Igkv8-21 (Immunoglobulin kappa variable 8-21), Mus musculus

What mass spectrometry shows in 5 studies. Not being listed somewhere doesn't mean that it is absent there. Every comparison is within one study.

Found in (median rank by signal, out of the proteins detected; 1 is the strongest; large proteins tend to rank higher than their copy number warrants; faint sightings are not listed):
quadriceps muscle; rank 1200 of 4000 (1 study)
kidney glomerulus; rank 2400 of 8800 (1 study)
bloodstream-form parasites (Trypanosoma brucei brucei with Mus musculus); rank 2500 of 5300 (1 study)
hypothalamus; rank 3400 of 6000 (1 study)
liver; rank 4100 of 7300 (3 studies, 1700 to 4200)